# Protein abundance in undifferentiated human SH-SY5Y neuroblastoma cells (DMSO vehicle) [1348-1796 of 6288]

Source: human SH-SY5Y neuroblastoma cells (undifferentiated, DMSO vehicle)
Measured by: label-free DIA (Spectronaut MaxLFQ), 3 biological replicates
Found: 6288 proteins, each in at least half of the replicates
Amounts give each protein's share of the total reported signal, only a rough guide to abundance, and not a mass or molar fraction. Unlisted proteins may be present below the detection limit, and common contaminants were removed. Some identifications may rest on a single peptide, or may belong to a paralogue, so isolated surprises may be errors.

Gene,Protein,Abundance (ppm),Seen in
RAB2A,Ras-related protein Rab-2A,77,3/3
UQCRB,Cytochrome b-c1 complex subunit 7,77,3/3
LIN7C,Protein lin-7 homolog C,77,3/3
PMPCA,Mitochondrial-processing peptidase subunit alpha,77,3/3
FKBP2,Peptidyl-prolyl cis-trans isomerase FKBP2,77,3/3
TXNDC17,Thioredoxin domain-containing protein 17,77,3/3
EEF1E1,Eukaryotic translation elongation factor 1 epsilon-1,77,3/3
C4A/C4B,Complement C4-A,77,3/3
POLR3D,DNA-directed RNA polymerase III subunit RPC4,76,3/3
MTDH,Protein LYRIC,76,3/3
EXOC4,Exocyst complex component 4,76,3/3
TPD52L2,Tumor protein D54,76,3/3
TSNAX,Translin-associated protein X,76,3/3
FAF2,FAS-associated factor 2,76,3/3
LUM,Lumican,76,3/3
THYN1,Thymocyte nuclear protein 1,76,3/3
ZC3HAV1,Zinc finger CCCH-type antiviral protein 1,76,3/3
COPS8,COP9 signalosome complex subunit 8,76,3/3
RPL18,Large ribosomal subunit protein eL18,76,2/3
RNF20,E3 ubiquitin-protein ligase BRE1A,76,3/3
COPS3,COP9 signalosome complex subunit 3,76,3/3
VAPB,Vesicle-associated membrane protein-associated protein B/C,75,3/3
COPS5,COP9 signalosome complex subunit 5,75,3/3
TTLL12,Tubulin--tyrosine ligase-like protein 12,75,3/3
WASL,Actin nucleation-promoting factor WASL,75,3/3
XAB2,Pre-mRNA-splicing factor SYF1,75,3/3
PCMT1,Protein-L-isoaspartate(D-aspartate) O-methyltransferase,75,3/3
NIFK,MKI67 FHA domain-interacting nucleolar phosphoprotein,75,3/3
PAIP1,Polyadenylate-binding protein-interacting protein 1,75,3/3
ACTR3B,Actin-related protein 3B,74,3/3
GNA11,Guanine nucleotide-binding protein subunit alpha-11,74,3/3
SLC3A2,Amino acid transporter heavy chain SLC3A2,74,3/3
RAVER1,Ribonucleoprotein PTB-binding 1,74,3/3
RPS15,Small ribosomal subunit protein uS19,74,3/3
MTHFD2,"Bifunctional methylenetetrahydrofolate dehydrogenase/cyclohydrolase, mitochondrial",74,3/3
UBE2T,Ubiquitin-conjugating enzyme E2 T,74,3/3
AIDA,"Axin interactor, dorsalization-associated protein",74,3/3
BCCIP,BRCA2 and CDKN1A-interacting protein,74,3/3
ATP5MG,"ATP synthase F(0) complex subunit g, mitochondrial",74,3/3
PMM2,Phosphomannomutase 2,74,3/3
TMED2,Transmembrane emp24 domain-containing protein 2,74,3/3
CRIP2,Cysteine-rich protein 2,74,3/3
SLK,STE20-like serine/threonine-protein kinase,73,3/3
PPP5C,Serine/threonine-protein phosphatase 5,73,3/3
ABI2,Abl interactor 2,73,3/3
GTPBP4,GTP-binding protein 4,73,3/3
MFAP1,Microfibrillar-associated protein 1,73,3/3
LSM4,U6 snRNA-associated Sm-like protein LSm4,73,3/3
ARID1B,AT-rich interactive domain-containing protein 1B,73,3/3
PTPN1,Tyrosine-protein phosphatase non-receptor type 1,73,3/3
DNAJB1,DnaJ homolog subfamily B member 1,73,3/3
UBL4A,Ubiquitin-like protein 4A,72,3/3
ATL3,Atlastin-3,72,3/3
CRMP1,Dihydropyrimidinase-related protein 1,72,3/3
GSR,"Glutathione reductase, mitochondrial",72,3/3
MRPL58,Large ribosomal subunit protein mL62,72,3/3
USP11,Ubiquitin carboxyl-terminal hydrolase 11,72,3/3
NEDD8-MDP1,"NEDD8-MDP1 readthrough, NEDD8-MDP1 readthrough",72,3/3
TBRG4,FAST kinase domain-containing protein 4,72,3/3
GLG1,Golgi apparatus protein 1,72,3/3
ATP5MK,"ATP synthase F(0) complex subunit k, mitochondrial",71,3/3
TNKS1BP1,182 kDa tankyrase-1-binding protein,71,3/3
HPRT1,Hypoxanthine-guanine phosphoribosyltransferase,71,3/3
EIF1,Eukaryotic translation initiation factor 1,71,3/3
RBM12B,RNA-binding protein 12B,71,3/3
RHOT2,Mitochondrial Rho GTPase 2,71,3/3
RAB3GAP2,Rab3 GTPase-activating protein non-catalytic subunit,71,3/3
PALLD,Palladin,71,3/3
TOMM34,Mitochondrial import receptor subunit TOM34,71,3/3
NUP88,Nuclear pore complex protein Nup88,71,3/3
VDAC3,Non-selective voltage-gated ion channel VDAC3,71,3/3
ENY2,Transcription and mRNA export factor ENY2,71,3/3
ZPR1,Zinc finger protein ZPR1,70,3/3
RSF1,Remodeling and spacing factor 1,70,3/3
NCALD,Neurocalcin-delta,70,3/3
PBDC1,Protein PBDC1,70,3/3
USP9X,Ubiquitin carboxyl-terminal hydrolase 9X,70,3/3
ARL8A,ADP-ribosylation factor-like protein 8A,70,3/3
FHOD1,FH1/FH2 domain-containing protein 1,70,3/3
NDUFB11,"NADH dehydrogenase [ubiquinone] 1 beta subcomplex subunit 11, mitochondrial",70,3/3
ZFR,Zinc finger RNA-binding protein,70,3/3
BUD31,Protein BUD31 homolog,70,3/3
CYCS,Cytochrome c,70,3/3
DIMT1,Dimethyladenosine transferase,70,3/3
GNS,N-acetylglucosamine-6-sulfatase,70,3/3
PLCB3,"1-phosphatidylinositol 4,5-bisphosphate phosphodiesterase beta-3",69,3/3
DENR,Density-regulated protein,69,3/3
SRSF10,Serine/arginine-rich splicing factor 10,69,3/3
PCYOX1,Prenylcysteine oxidase 1,69,3/3
RNF214,RING finger protein 214,69,3/3
ADPRS,ADP-ribosylhydrolase ARH3,69,3/3
SKIC3,Superkiller complex protein 3,69,3/3
PRXL2A,Peroxiredoxin-like 2A,69,3/3
LRP1,Prolow-density lipoprotein receptor-related protein 1,69,3/3
CORO7,Coronin-7,69,3/3
CBX1,Chromobox protein homolog 1,69,3/3
CKMT1A,"Creatine kinase U-type, mitochondrial",69,3/3
CHMP1A,Charged multivesicular body protein 1a,68,3/3
MCCC2,"Methylcrotonoyl-CoA carboxylase beta chain, mitochondrial",68,3/3
BSG,Basigin,68,2/3
MCRIP1,Mapk-regulated corepressor-interacting protein 1,68,3/3
VRK1,"Isoform of Q99986, Serine/threonine-protein kinase VRK1",68,3/3
EZH2,Histone-lysine N-methyltransferase EZH2,68,3/3
SEC23A,Protein transport protein Sec23A,68,3/3
ZC3H11A,Zinc finger CCCH domain-containing protein 11A,67,3/3
ERLIN2,Erlin-2,67,3/3
CLASP2,CLIP-associating protein 2,67,3/3
RFC1,Replication factor C subunit 1,67,3/3
GTF3C3,General transcription factor 3C polypeptide 3,67,3/3
ATP5MF-PTCD1,"ATP5MF-PTCD1 readthrough, ATP5MF-PTCD1 readthrough",67,3/3
GNAI2,Guanine nucleotide-binding protein G(i) subunit alpha-2,67,3/3
PRKAR1A,cAMP-dependent protein kinase type I-alpha regulatory subunit,67,3/3
DCTN3,Dynactin subunit 3,67,3/3
NAGK,N-acetyl-D-glucosamine kinase,67,3/3
NRCAM,Neuronal cell adhesion molecule,67,3/3
PPIL1,Peptidyl-prolyl cis-trans isomerase-like 1,67,3/3
BCAS2,Pre-mRNA-splicing factor SPF27,67,3/3
SRSF11,Serine/arginine-rich splicing factor 11,67,3/3
RUFY1,RUN and FYVE domain-containing protein 1,66,3/3
PES1,Pescadillo homolog,66,3/3
DIDO1,Death-inducer obliterator 1,66,3/3
GNL3,Guanine nucleotide-binding protein-like 3,66,3/3
THOC2,THO complex subunit 2,66,3/3
TUBGCP2,Gamma-tubulin complex component 2,66,3/3
FAF1,FAS-associated factor 1,66,3/3
PTRHD1,Putative peptidyl-tRNA hydrolase PTRHD1,66,3/3
ESYT1,Extended synaptotagmin-1,66,3/3
PLRG1,Pleiotropic regulator 1,66,3/3
SRP54,Signal recognition particle subunit SRP54,66,3/3
A0A8I5KWQ7,"readthrough, FERM domain-containing protein",66,3/3
MRPL45,Large ribosomal subunit protein mL45,66,3/3
SH3BGRL3,SH3 domain-binding glutamic acid-rich-like protein 3,66,3/3
BPNT1,"3'(2'),5'-bisphosphate nucleotidase 1",66,3/3
MAPRE3,Microtubule-associated protein RP/EB family member 3,66,3/3
SNX4,Sorting nexin-4,66,3/3
UQCRC2,"Cytochrome b-c1 complex subunit 2, mitochondrial",65,3/3
CEBPZ,CCAAT/enhancer-binding protein zeta,65,3/3
DHX36,ATP-dependent DNA/RNA helicase DHX36,65,3/3
PGRMC1,Membrane-associated progesterone receptor component 1,65,3/3
NIF3L1,NIF3-like protein 1,65,3/3
EMG1,Ribosomal RNA small subunit methyltransferase NEP1,65,3/3
PSMD9,26S proteasome non-ATPase regulatory subunit 9,65,3/3
TCF4,Transcription factor 4,65,3/3
TFIP11,Tuftelin-interacting protein 11,65,3/3
CRK,Adapter molecule crk,65,3/3
RFC2,Replication factor C subunit 2,65,3/3
GOLGB1,Golgin subfamily B member 1,65,3/3
PRKAG1,5'-AMP-activated protein kinase subunit gamma-1,64,3/3
ACBD3,Golgi resident protein GCP60,64,3/3
GSDME,Gasdermin-E,64,3/3
ERC1,"Isoform of Q8IUD2, ELKS/Rab6-interacting/CAST family member 1",64,3/3
AHCTF1,Protein ELYS,64,3/3
AFDN,Afadin,64,3/3
DNAJC2,DnaJ homolog subfamily C member 2,64,3/3
GRHPR,Glyoxylate reductase/hydroxypyruvate reductase,64,3/3
CPT2,"Carnitine O-palmitoyltransferase 2, mitochondrial",64,3/3
PDCL3,Phosducin-like protein 3,64,3/3
UBQLN2,Ubiquilin-2,64,3/3
PPIE,Peptidyl-prolyl cis-trans isomerase E,64,3/3
NPLOC4,Nuclear protein localization protein 4 homolog,64,3/3
GAA,Lysosomal alpha-glucosidase,64,3/3
CKS1B,Cyclin-dependent kinases regulatory subunit 1,64,3/3
NUDT5,ADP-sugar pyrophosphatase,63,3/3
SLTM,SAFB-like transcription modulator,63,3/3
PTPN23,Tyrosine-protein phosphatase non-receptor type 23,63,3/3
COPS6,COP9 signalosome complex subunit 6,63,3/3
EXOSC6,Exosome complex component MTR3,63,3/3
NDUFB3,NADH dehydrogenase [ubiquinone] 1 beta subcomplex subunit 3,63,3/3
HEXA,Beta-hexosaminidase subunit alpha,63,3/3
TFAM,"Transcription factor A, mitochondrial",63,3/3
APOE,Apolipoprotein E,63,3/3
NTPCR,Cancer-related nucleoside-triphosphatase,63,3/3
HK2,Hexokinase-2,63,3/3
PHIP,PH-interacting protein,63,3/3
TSG101,Tumor susceptibility gene 101 protein,62,3/3
PRKAR2A,cAMP-dependent protein kinase type II-alpha regulatory subunit,62,3/3
SMNDC1,Survival of motor neuron-related-splicing factor 30,62,3/3
STK26,Serine/threonine-protein kinase 26,62,3/3
TTN,Titin,62,3/3
CPSF2,Cleavage and polyadenylation specificity factor subunit 2,62,3/3
ELOC,Elongin-C,62,3/3
WIZ,Protein Wiz,62,3/3
RAB13,Ras-related protein Rab-13,62,3/3
NUCKS1,Nuclear ubiquitous casein and cyclin-dependent kinase substrate 1,61,3/3
MAPK3,Mitogen-activated protein kinase 3,61,3/3
DHX38,Pre-mRNA-splicing factor ATP-dependent RNA helicase PRP16,61,3/3
RAP1GDS1,Rap1 GTPase-GDP dissociation stimulator 1,61,3/3
WDHD1,WD repeat and HMG-box DNA-binding protein 1,61,3/3
UTP20,Small subunit processome component 20 homolog,61,3/3
GTF2F1,General transcription factor IIF subunit 1,61,3/3
RB1,Retinoblastoma-associated protein,61,3/3
PRPF4,U4/U6 small nuclear ribonucleoprotein Prp4,61,3/3
ATP7A,Copper-transporting ATPase 1,61,3/3
UFD1,Ubiquitin recognition factor in ER-associated degradation protein 1,61,3/3
CMBL,Carboxymethylenebutenolidase homolog,61,3/3
ILKAP,Integrin-linked kinase-associated serine/threonine phosphatase 2C,61,3/3
TFB2M,"Dimethyladenosine transferase 2, mitochondrial",61,3/3
TRIR,Telomerase RNA component interacting RNase,61,3/3
TARS2,"Threonine--tRNA ligase, mitochondrial",61,3/3
TRIP13,Pachytene checkpoint protein 2 homolog,61,3/3
ZMPSTE24,CAAX prenyl protease 1 homolog,61,3/3
HEATR1,HEAT repeat-containing protein 1,60,3/3
NAP1L1,Nucleosome assembly protein 1-like 1,60,3/3
ASAH1,Acid ceramidase,60,3/3
ANKRD17,Ankyrin repeat domain-containing protein 17,60,3/3
AGK,"Acylglycerol kinase, mitochondrial",60,3/3
PDLIM7,PDZ and LIM domain protein 7,60,3/3
CPT1A,"Carnitine O-palmitoyltransferase 1, liver isoform",60,3/3
AKAP9,A-kinase anchor protein 9,60,3/3
CYGB,Cytoglobin,60,3/3
NOP10,H/ACA ribonucleoprotein complex subunit 3,60,3/3
CNPY2,Protein canopy homolog 2,60,3/3
NHLRC2,NHL repeat-containing protein 2,60,3/3
NUP85,Nuclear pore complex protein Nup85,60,3/3
ENSA,Alpha-endosulfine,60,3/3
MRPL11,Large ribosomal subunit protein uL11m,60,3/3
CRTAP,Cartilage-associated protein,59,3/3
PITPNA,Phosphatidylinositol transfer protein alpha isoform,59,3/3
CHLSN,Protein cholesin,59,3/3
SYAP1,Synapse-associated protein 1,59,3/3
XPOT,Exportin-T,59,3/3
PBK,Lymphokine-activated killer T-cell-originated protein kinase,59,3/3
BAX,Apoptosis regulator BAX,59,3/3
UHRF1,E3 ubiquitin-protein ligase UHRF1,59,3/3
PSMB4,Proteasome subunit beta type-4,59,3/3
YTHDF2,YTH domain-containing family protein 2,59,3/3
SLC25A11,Mitochondrial 2-oxoglutarate/malate carrier protein,59,3/3
SMARCB1,SWI/SNF-related matrix-associated actin-dependent regulator of chromatin subfamily B member 1,59,3/3
RRP1,Ribosomal RNA processing protein 1 homolog A,59,3/3
RRP9,U3 small nucleolar RNA-interacting protein 2,59,3/3
TERF2IP,Telomeric repeat-binding factor 2-interacting protein 1,59,3/3
DMXL1,DmX-like protein 1,59,2/3
NUDCD3,NudC domain-containing protein 3,59,3/3
AKR1A1,Aldo-keto reductase family 1 member A1,58,3/3
CZIB,CXXC motif containing zinc binding protein,58,3/3
ARMC6,Armadillo repeat-containing protein 6,58,3/3
FDXR,"NADPH:adrenodoxin oxidoreductase, mitochondrial",58,3/3
NELFB,Negative elongation factor B,58,3/3
CLTB,Clathrin light chain B,58,3/3
ADD3,Gamma-adducin,58,3/3
EHD1,EH domain-containing protein 1,58,3/3
PPP1R8,Nuclear inhibitor of protein phosphatase 1,58,3/3
HDHD5,Haloacid dehalogenase-like hydrolase domain-containing 5,58,3/3
MTCH2,Mitochondrial carrier homolog 2,58,3/3
DTD1,D-aminoacyl-tRNA deacylase 1,58,3/3
MAD2L1,Mitotic spindle assembly checkpoint protein MAD2A,58,3/3
TRA2A,Transformer-2 protein homolog alpha,58,3/3
POLD1,DNA polymerase delta catalytic subunit,58,3/3
SUGT1,Protein SGT1 homolog,58,3/3
PTRH2,"Peptidyl-tRNA hydrolase 2, mitochondrial",58,3/3
CYRIB,CYFIP-related Rac1 interactor B,58,3/3
GMFB,Glia maturation factor beta,58,3/3
CUL2,Cullin-2,58,3/3
MRPL19,Large ribosomal subunit protein bL19m,58,3/3
SNX5,Sorting nexin-5,57,3/3
GPC6,Glypican-6,57,3/3
PPP1R14B,Protein phosphatase 1 regulatory subunit 14B,57,3/3
CWC15,Spliceosome-associated protein CWC15 homolog,57,3/3
AGL,Glycogen debranching enzyme,57,3/3
NAPA,Alpha-soluble NSF attachment protein,57,3/3
TRIO,Triple functional domain protein,57,3/3
ATP6V0D1,V-type proton ATPase subunit d 1,57,3/3
PPP6R3,Serine/threonine-protein phosphatase 6 regulatory subunit 3,57,3/3
SLC16A1,Monocarboxylate transporter 1,57,3/3
SPEN,Msx2-interacting protein,57,3/3
RAB1A,Ras-related protein Rab-1A,56,3/3
THOC1,THO complex subunit 1,56,3/3
VAT1,Synaptic vesicle membrane protein VAT-1 homolog,56,3/3
NRDC,Nardilysin,56,3/3
POLDIP2,Polymerase delta-interacting protein 2,56,3/3
UBR7,Putative E3 ubiquitin-protein ligase UBR7,56,3/3
PPM1B,Protein phosphatase 1B,56,3/3
SAMM50,Sorting and assembly machinery component 50 homolog,56,3/3
EPS15L1,Epidermal growth factor receptor substrate 15-like 1,56,3/3
MIA3,Transport and Golgi organization protein 1 homolog,56,3/3
PUM3,Pumilio homolog 3,56,3/3
CTR9,RNA polymerase-associated protein CTR9 homolog,56,3/3
LSM7,U6 snRNA-associated Sm-like protein LSm7,55,3/3
PCM1,"Isoform of Q15154, Pericentriolar material 1 protein",55,3/3
MTAP,S-methyl-5'-thioadenosine phosphorylase,55,3/3
GRPEL1,"GrpE protein homolog 1, mitochondrial",55,3/3
CCDC6,Coiled-coil domain-containing protein 6,55,3/3
RPRD1B,Regulation of nuclear pre-mRNA domain-containing protein 1B,55,3/3
GHITM,Growth hormone-inducible transmembrane protein,55,3/3
BCL7A,B-cell CLL/lymphoma 7 protein family member A,55,3/3
SURF4,Surfeit locus protein 4,55,3/3
SH3GLB2,Endophilin-B2,55,3/3
PDE12,"2',5'-phosphodiesterase 12",55,3/3
UBQLN4,Ubiquilin-4,55,3/3
SEC11A,Signal peptidase complex catalytic subunit SEC11A,55,3/3
TATDN1,Deoxyribonuclease TATDN1,55,3/3
DRG1,Developmentally-regulated GTP-binding protein 1,55,3/3
VPS29,Vacuolar protein sorting-associated protein 29,54,3/3
CSNK2B,Casein kinase II subunit beta,54,3/3
SDHB,"Succinate dehydrogenase [ubiquinone] iron-sulfur subunit, mitochondrial",54,3/3
CPSF1,Cleavage and polyadenylation specificity factor subunit 1,54,3/3
NEMF,Ribosome quality control complex subunit NEMF,54,3/3
DCXR,L-xylulose reductase,54,3/3
ACOT9,"Acyl-coenzyme A thioesterase 9, mitochondrial",54,3/3
THUMPD1,THUMP domain-containing protein 1,54,3/3
GDAP1,Ganglioside-induced differentiation-associated protein 1,54,3/3
PPP4R3A,Serine/threonine-protein phosphatase 4 regulatory subunit 3A,54,3/3
SPCS2,Signal peptidase complex subunit 2,54,3/3
RPL32,Large ribosomal subunit protein eL32,54,3/3
ANLN,Anillin,54,3/3
RAD21,Double-strand-break repair protein rad21 homolog,54,3/3
POLR3B,DNA-directed RNA polymerase III subunit RPC2,54,3/3
CORO1C,Coronin-1C,54,3/3
PPIL3,Peptidyl-prolyl cis-trans isomerase-like 3,53,3/3
OGT,UDP-N-acetylglucosamine--peptide N-acetylglucosaminyltransferase 110 kDa subunit,53,3/3
MTR,Methionine synthase,53,3/3
CREB1,Cyclic AMP-responsive element-binding protein 1,53,3/3
SKIC8,Superkiller complex protein 8,53,3/3
CDK2,Cyclin-dependent kinase 2,53,3/3
GEMIN5,Gem-associated protein 5,53,3/3
PPP2R5D,Serine/threonine-protein phosphatase 2A 56 kDa regulatory subunit delta isoform,53,3/3
NDUFA8,NADH dehydrogenase [ubiquinone] 1 alpha subcomplex subunit 8,53,3/3
ZNF598,E3 ubiquitin-protein ligase ZNF598,53,3/3
PPP2R1B,Serine/threonine-protein phosphatase 2A 65 kDa regulatory subunit A beta isoform,53,3/3
CDV3,Protein CDV3 homolog,53,3/3
MDN1,Midasin,53,3/3
UBXN7,UBX domain-containing protein 7,52,3/3
HYPK,Huntingtin-interacting protein K,52,3/3
DIAPH1,Protein diaphanous homolog 1,52,3/3
DAD1,Dolichyl-diphosphooligosaccharide--protein glycosyltransferase subunit DAD1,52,3/3
SIPA1,Signal-induced proliferation-associated protein 1,52,3/3
TXNL4A,Thioredoxin-like protein 4A,52,3/3
AP3D1,AP-3 complex subunit delta-1,52,3/3
PGRMC2,Membrane-associated progesterone receptor component 2,52,3/3
DPF2,Zinc finger protein ubi-d4,52,3/3
DNAJB6,DnaJ homolog subfamily B member 6,52,3/3
FUNDC2,FUN14 domain-containing protein 2,52,3/3
PRDX4,Peroxiredoxin-4,52,3/3
CFAP20,Cilia- and flagella-associated protein 20,52,3/3
SAAL1,Protein SAAL1,52,3/3
CFDP1,Craniofacial development protein 1,52,3/3
AP2M1,AP-2 complex subunit mu,52,3/3
MAB21L2,Protein mab-21-like 2,52,3/3
USP10,Ubiquitin carboxyl-terminal hydrolase 10,52,3/3
DHFR,Dihydrofolate reductase,52,3/3
SSR1,Translocon-associated protein subunit alpha,52,3/3
SWAP70,Switch-associated protein 70,51,3/3
TIMM13,Mitochondrial import inner membrane translocase subunit Tim13,51,3/3
LAMTOR1,Ragulator complex protein LAMTOR1,51,3/3
CTBP2,C-terminal-binding protein 2,51,3/3
CAB39,Calcium-binding protein 39,51,3/3
IRF2BPL,Probable E3 ubiquitin-protein ligase IRF2BPL,51,3/3
GPKOW,G-patch domain and KOW motifs-containing protein,51,3/3
VPS13C,Intermembrane lipid transfer protein VPS13C,51,3/3
ZC3H14,Zinc finger CCCH domain-containing protein 14,51,3/3
FTO,Alpha-ketoglutarate-dependent dioxygenase FTO,51,3/3
EXOSC9,Exosome complex component RRP45,50,3/3
GSTM3,Glutathione S-transferase Mu 3,50,3/3
ISYNA1,Inositol-3-phosphate synthase 1,50,3/3
FN3KRP,Ketosamine-3-kinase,50,3/3
KLC2,Kinesin light chain 2,50,3/3
ADI1,Acireductone dioxygenase,50,3/3
EHD4,EH domain-containing protein 4,50,3/3
ATP1B1,Sodium/potassium-transporting ATPase subunit beta-1,50,3/3
UNC45A,Protein unc-45 homolog A,50,3/3
ACTA1,"Isoform of P68133, Actin, alpha skeletal muscle",50,3/3
STUB1,E3 ubiquitin-protein ligase CHIP,50,3/3
SLC25A4,ADP/ATP translocase 1,50,3/3
HGS,Hepatocyte growth factor-regulated tyrosine kinase substrate,50,3/3
SAP30BP,SAP30-binding protein,50,3/3
GATAD2B,Transcriptional repressor p66-beta,50,3/3
ACOX1,Peroxisomal acyl-coenzyme A oxidase 1,50,3/3
IGLL5,Immunoglobulin lambda-like polypeptide 5,50,3/3
CNOT3,CCR4-NOT transcription complex subunit 3,50,3/3
TNPO3,Transportin-3,49,3/3
BID,BH3-interacting domain death agonist,49,3/3
BCKDHA,"2-oxoisovalerate dehydrogenase subunit alpha, mitochondrial",49,3/3
PDXP,Chronophin,49,3/3
DDX56,Probable ATP-dependent RNA helicase DDX56,49,3/3
NHERF1,Na(+)/H(+) exchange regulatory cofactor NHE-RF1,49,3/3
CSNK2A2,Casein kinase II subunit alpha',49,3/3
AFG2A,ATPase family gene 2 protein homolog A,49,3/3
DDX50,ATP-dependent RNA helicase DDX50,49,3/3
DAP3,Small ribosomal subunit protein mS29,49,3/3
ATOX1,Copper transport protein ATOX1,49,3/3
UFL1,E3 UFM1-protein ligase 1,49,3/3
FAM50A,Protein FAM50A,49,3/3
ADSL,Adenylosuccinate lyase,49,3/3
PTGFRN,Prostaglandin F2 receptor negative regulator,49,3/3
DST,Dystonin,49,3/3
P3H1,Prolyl 3-hydroxylase 1,49,3/3
EIF2B5,Translation initiation factor eIF2B subunit epsilon,49,3/3
CSTF3,Cleavage stimulation factor subunit 3,49,3/3
EMC1,ER membrane protein complex subunit 1,48,3/3
POLR1A,DNA-directed RNA polymerase I subunit RPA1,48,3/3
NCLN,BOS complex subunit NCLN,48,3/3
ACAD9,"Complex I assembly factor ACAD9, mitochondrial",48,3/3
HELLS,Lymphoid-specific helicase,48,3/3
UBQLN1,Ubiquilin-1,48,3/3
MRPS26,Small ribosomal subunit protein mS26,48,3/3
HECTD1,E3 ubiquitin-protein ligase HECTD1,48,3/3
DFFA,DNA fragmentation factor subunit alpha,48,3/3
LSS,Lanosterol synthase,48,3/3
METAP1,Methionine aminopeptidase 1,48,3/3
SORCS1,VPS10 domain-containing receptor SorCS1,48,3/3
SKIC2,Superkiller complex protein 2,48,3/3
PYM1,Partner of Y14 and mago,48,3/3
ARFGAP2,ADP-ribosylation factor GTPase-activating protein 2,48,3/3
CGGBP1,CGG triplet repeat-binding protein 1,48,3/3
WDR48,WD repeat-containing protein 48,48,3/3
PRCP,Lysosomal Pro-X carboxypeptidase,48,3/3
CEP44,Centrosomal protein of 44 kDa,48,3/3
RBBP5,Retinoblastoma-binding protein 5,48,3/3
SNAP23,Synaptosomal-associated protein 23,48,3/3
TPX2,Targeting protein for Xklp2,48,3/3
THUMPD3,tRNA (guanine(6)-N(2))-methyltransferase THUMP3,48,3/3
PGP,Glycerol-3-phosphate phosphatase,48,3/3
SEC63,Translocation protein SEC63 homolog,48,3/3
MAVS,Mitochondrial antiviral-signaling protein,48,3/3
MRC2,C-type mannose receptor 2,48,3/3
PLXNB2,Plexin-B2,48,3/3
TRIM25,E3 ubiquitin/ISG15 ligase TRIM25,48,3/3
CLPB,Mitochondrial disaggregase,47,3/3
SUMF2,Inactive C-alpha-formylglycine-generating enzyme 2,47,3/3
PLPBP,Pyridoxal phosphate homeostasis protein,47,3/3
ARID2,AT-rich interactive domain-containing protein 2,47,3/3
RPL36A,Large ribosomal subunit protein eL42,47,2/3
POLR1B,DNA-directed RNA polymerase I subunit RPA2,47,3/3
DNAJA2,DnaJ homolog subfamily A member 2,47,3/3
DNAJC11,DnaJ homolog subfamily C member 11,47,3/3
GLB1,Beta-galactosidase,47,3/3
LRWD1,Leucine-rich repeat and WD repeat-containing protein 1,47,3/3
MCMBP,Mini-chromosome maintenance complex-binding protein,47,3/3
PQBP1,Polyglutamine-binding protein 1,47,3/3
CYB5A,Cytochrome b5,47,3/3
EBF1,Transcription factor COE1,47,2/3
HPF1,Histone PARylation factor 1,47,3/3
P4HA1,Prolyl 4-hydroxylase subunit alpha-1,47,3/3
ATP6V0C,"Isoform of P27449, V-type proton ATPase proteolipid subunit",47,3/3
PIN1,Peptidyl-prolyl cis-trans isomerase NIMA-interacting 1,47,3/3
SCP2,Sterol carrier protein 2,47,3/3
MRPS2,Small ribosomal subunit protein uS2m,46,3/3
TBL3,Transducin beta-like protein 3,46,3/3
HSP90AA4P,Putative heat shock protein HSP 90-alpha A4,46,3/3
PELP1,"Proline-, glutamic acid- and leucine-rich protein 1",46,3/3
BPTF,Nucleosome-remodeling factor subunit BPTF,46,3/3
IFT25,Intraflagellar transport protein 25 homolog,46,3/3
ECHS1,"Enoyl-CoA hydratase, mitochondrial",46,3/3
CCDC88A,Girdin,46,3/3
MRPS5,Small ribosomal subunit protein uS5m,46,3/3
TRAPPC3,Trafficking protein particle complex subunit 3,46,3/3
MRPL44,Large ribosomal subunit protein mL44,46,3/3
CBFB,Core-binding factor subunit beta,46,3/3
DHRS7,Dehydrogenase/reductase SDR family member 7,46,3/3